Proteins bound to newly made RNA in mouse embryonic stem cells after 6 h of NANOG depletion: EU-labelled pull-down versus unlabelled control

Mouse embryonic stem cells were labelled for 2 h with 5-ethynyluridine (EU) to mark nascent RNA. After UV crosslinking, the labelled RNA was biotinylated by click chemistry, and its bound proteins were captured on streptavidin beads and compared with a mock pull-down from cells that received no EU. These cells had been depleted of the pluripotency transcription factor NANOG for 6 h by rapid degradation.

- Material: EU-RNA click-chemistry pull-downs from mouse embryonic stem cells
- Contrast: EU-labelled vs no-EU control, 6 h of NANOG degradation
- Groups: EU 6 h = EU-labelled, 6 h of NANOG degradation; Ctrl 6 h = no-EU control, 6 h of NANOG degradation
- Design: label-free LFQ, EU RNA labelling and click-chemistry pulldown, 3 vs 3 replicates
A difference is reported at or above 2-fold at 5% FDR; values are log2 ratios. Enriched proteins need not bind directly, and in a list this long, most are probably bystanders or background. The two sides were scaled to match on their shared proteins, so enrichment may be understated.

Of 1456 proteins tested, 329 were enriched.

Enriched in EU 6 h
gene_name	log2_ratio	same_direction_in
Celf1	+6.9	3/3
Tial1	+6.4	3/3
Ybx1	+5.9	3/3
Elavl1	+5.7	3/3
Rbm3	+5.7	3/3
Raly	+5.6	3/3
Rbm19	+5.5	3/3
Rbm10	+5.5	3/3
Hnrnpc	+4.8	3/3
Myef2	+4.8	3/3
Rrs1	+4.7	3/3
Chtop	+4.5	3/3
Fus	+4.4	3/3
Gnl3	+4.4	3/3
Gnl2	+4.2	3/3
Hnrnpll	+4.1	3/3
U2af2	+4.1	3/3
Ptbp1	+4.0	3/3
Pdcd11	+3.8	3/3
Ncl	+3.8	3/3
Hnrnpd	+3.6	3/3
Hnrnpf	+3.6	3/3
Glg1	+3.5	3/3
Tardbp	+3.5	3/3
Rpl27	+3.4	3/3
H1-4	+3.4	3/3
Ssb	+3.4	3/3
Nono	+3.3	3/3
Hnrnph1	+3.3	3/3
Hnrnpul1	+3.2	3/3
Rbmxl1	+3.0	3/3
Khsrp	+3.0	3/3
Srsf5	+2.9	3/3
Rbm22	+2.9	3/3
Gclm	+2.9	2/2
Hnrnpab	+2.9	3/3
Ddx50	+2.8	3/3
Hnrnpm	+2.8	3/3
Txndc5	+2.8	3/3
Ddx24	+2.7	3/3
Ddx54	+2.7	3/3
Rbm34	+2.6	3/3
Nifk	+2.6	3/3
Fcf1	+2.6	3/3
Rps18	+2.6	3/3
Utp11	+2.5	3/3
Cstf2	+2.5	3/3
Syncrip	+2.5	3/3
Nop16	+2.5	3/3
Ddx52	+2.5	3/3
Snrpa1	+2.5	3/3
Nsa2	+2.4	3/3
U2surp	+2.4	3/3
Zc3h14	+2.4	3/3
Srsf9	+2.3	3/3
Prp4k	+2.3	3/3
Hnrnpa3	+2.3	3/3
Gtpbp4	+2.3	3/3
Fubp1	+2.3	3/3
Rbm4	+2.3	3/3
Rbm15	+2.2	3/3
Pum3	+2.2	3/3
Ddx10	+2.2	3/3
Ewsr1	+2.1	3/3
Ebna1bp2	+2.1	3/3
Ddx51	+2.0	3/3
Surf6	+2.0	3/3
Utp14a	+2.0	3/3
H1-3	+2.0	3/3
Srsf7	+2.0	3/3
Rpf2	+2.0	3/3
Rfc4	+2.0	3/3
Ddx27	+2.0	3/3
Hnrnpl	+2.0	3/3
Rps23	+2.0	3/3
Rpl35	+1.9	3/3
H1-2	+1.9	3/3
Ppib	+1.9	3/3
Hnrnpk	+1.9	3/3
Rbbp6	+1.9	3/3
Psip1	+1.9	3/3
Snrpe	+1.9	3/3
Sfpq	+1.8	3/3
Snrnp70	+1.8	3/3
Dazap1	+1.8	3/3
Mphosph10	+1.8	3/3
Srsf3	+1.8	3/3
Fn1	+1.8	3/3
Dhx30	+1.8	3/3
Nhp2	+1.8	3/3
U2af1	+1.8	3/3
Nop53	+1.8	3/3
Erlin2	+1.8	3/3
Lin28a	+1.8	3/3
Dcaf13	+1.8	3/3
Rexo4	+1.8	3/3
Hnrnpu	+1.7	3/3
Rbm28	+1.7	3/3
Hnrnpa2b1	+1.7	3/3
Myh9	+1.7	3/3
Rplp0	+1.7	3/3
Mrto4	+1.7	3/3
Rbm14	+1.7	3/3
Mak16	+1.7	3/3
Supt6h	+1.7	3/3
Rpl5	+1.7	3/3
Ddx5	+1.6	3/3
Rps28	+1.6	3/3
Hnrnpa1	+1.6	3/3
Rbm39	+1.6	3/3
Ubtf	+1.6	3/3
H1-5	+1.6	3/3
Ddx21	+1.6	3/3
Ddx56	+1.6	3/3
Dimt1	+1.6	3/3
Sltm	+1.6	3/3
Nol6	+1.6	3/3
Rpl36	+1.6	3/3
Hnrnpdl	+1.6	3/3
Ppig	+1.6	3/3
Plekha7	+1.6	3/3
Zfr	+1.6	3/3
Rpl26	+1.5	3/3
Hnrnpul2	+1.5	3/3
Srsf1	+1.5	3/3
Rrp1b	+1.5	3/3
Rsl1d1	+1.5	3/3
Poldip3	+1.5	3/3
Mrps23	+1.5	3/3
Nsun2	+1.5	3/3
Grpel1	+1.5	3/3
Pcbp1	+1.5	3/3
Nsd1	+1.5	3/3
Galnt2	+1.4	3/3
Srsf4	+1.4	3/3
Puf60	+1.4	3/3
Thrap3	+1.4	3/3
Lbr	+1.4	3/3
Tcf20	+1.4	3/3
Lrpprc	+1.4	3/3
Rpl31	+1.4	3/3
Rps6	+1.4	3/3
Nme1	+1.4	3/3
Nup98	+1.3	3/3
Calu	+1.3	3/3
Znf326	+1.3	3/3
Ftsj3	+1.3	3/3
Wdr46	+1.3	3/3
Fbl	+1.3	3/3
Utp18	+1.3	3/3
Mrps5	+1.3	3/3
Rpl18a	+1.3	3/3
Slc2a1	+1.3	3/3
Igf2bp1	+1.2	3/3
Cherp	+1.2	3/3
Ncoa5	+1.2	3/3
Vapa	+1.2	3/3
Frg1	+1.2	3/3
Cpsf2	+1.2	3/3
Dis3	+1.2	3/3
Mrpl19	+1.2	3/3
Noc2l	+1.2	3/3
Rpl3	+1.2	3/3
Ythdf1	+1.2	3/3
Nol10	+1.2	3/3
Znf638	+1.2	3/3
Nxf1	+1.2	3/3
Lire1	+1.2	2/2
Rab7a	+1.2	3/3
Nolc1	+1.2	3/3
Tdh	+1.1	3/3
Mtdh	+1.1	3/3
Znf48	+1.1	3/3
Supt5h	+1.1	3/3
Rbm25	+1.1	3/3
Rpl23a	+1.1	3/3
H1-1	+1.1	3/3
Exosc10	+1.1	3/3
Rps9	+1.1	3/3
Srbd1	+1.1	3/3
Ktn1	+1.1	3/3
Rpl30	+1.1	3/3
Idh3g	+1.1	3/3
Cebpz	+1.1	3/3
Rpl32	+1.1	3/3
Kyat3	+1.1	3/3
Nop58	+1.0	3/3
Rps15a	+1.0	3/3
Matr3	+1.0	3/3
Lyar	+1.0	3/3
Pcbp2	+1.0	3/3
Pak1ip1	+1.0	3/3
Mcam	+1.0	3/3
Rps2	+1.0	3/3
Ilf3	+1.0	3/3

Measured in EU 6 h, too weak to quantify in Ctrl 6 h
gene	replicates_detected
Alyref	3/3
Pkp4	3/3
Rps26	3/3
Myg1	3/3
Pspc1	3/3
Sumo2	3/3
Srsf2	3/3
Brwd1	3/3
Ybx3	3/3
Nipbl	3/3
Cirbp	3/3
Pwp2	3/3
Cstf2t	3/3
Pgls	3/3
Gar1	3/3
Tia1	3/3
Rps13	3/3
Larp7	3/3
Fyttd1	3/3
Golm1	3/3
Nucb1	3/3
Hadh	3/3
Snrpb2	3/3
Ptbp3	3/3
Ngdn	3/3
Rpl9	3/3
Sf3b4	3/3
Tomm20	3/3
Hnrnph2	3/3
Kpna4	3/3
Mrps35	3/3
Coa7	3/3
Rpl38	3/3
Lrpap1	3/3
Dynll1/Dynll2	3/3
Rpl22l1	3/3
Mrpl13	3/3
Erp44	3/3
Mrpl24	3/3
Dcakd	3/3
Carhsp1	3/3
Srsf10	3/3
Cyb5b	3/3
Ddx6	3/3
Rtn4	3/3
Ddx49	3/3
Rpl39	3/3
Psmd2	3/3
Rpf1	3/3
Mrm3	3/3
Cwc15	3/3
Bclaf3	3/3
Rrp7a	3/3
Nup58	3/3
Fastkd2	3/3
Ndufb8	3/3
Sdf4	3/3
Rps19bp1	3/3
Rab5a	3/3
Gatd3	3/3
Hsd17b11	3/3
Ccdc59	3/3
Ppil4	3/3
Q8R3Y5	3/3
Ppp1cc	3/3
Ndufv1	3/3
Ddx28	3/3
Dek	3/3
Rac1/Rac2/Rac3	3/3
Rps7	3/3
Kdm3b	3/3
Hsd17b12	3/3
Rbm38/Rbm24	3/3
Imp3	3/3
Mrpl57	3/3
Utp15	3/3
Snip1	3/3
Nepro	3/3
Mettl16	3/3
Pqbp1	3/3
Rrp36	3/3
Rcn3	3/3
Nop9	3/3
Zcrb1	3/3
Mrpl21	3/3
Serpinh1	3/3
Slc25a16	3/3
Mrpl3	3/3
Ptcd3	3/3
Sf3b5	3/3
Pura	3/3
Cnpy2	3/3
Trir	3/3
Nom1	3/3
Mrps31	3/3
Llph	3/3
Ero1a	3/3
Mapre1	3/3
Wdr33	3/3
Psma4	3/3
Maz	3/3
Morf4l2	3/3
Syf2	3/3
Trmt1l	3/3
Rbm5	3/3
Banf1	3/3
Mdk	3/3
Gtf2f1	3/3
Ap2s1	3/3
Dnmt3b	3/3
Nme2	3/3
Spout1	3/3
Kpna3	3/3
Scpep1	3/3
Mrps7	3/3
Lig3	3/3
Aqr	3/3
Mrpl44	3/3
Tbrg4	3/3
Cpsf4	3/3
Fermt2	3/3
Rbpms2	3/3
Srp14	3/3
Xrcc1	3/3
Mrpl27	3/3
Mfap1b/Mfap1a	3/3
Aatf	3/3
Aspscr1	3/3
Pabpn1	3/3
Lrch4	3/3
Smarcb1	3/3
Golm2	3/3
Ilf2	3/3
Q9D937	3/3

The most strongly enriched proteins are mRNA-binding factors such as CELF1, TIAR, YBX1, ELAVL1, RBM3 and RALY, together with splicing regulators (RBM10, PTBP1, U2AF2, FUS, TDP-43). Nucleolar proteins such as RBM19, RRS1, GNL2, GNL3 and nucleolin are also enriched. Histone H1.4 is enriched as well, probably reflecting chromatin carried along with crosslinked nascent transcripts.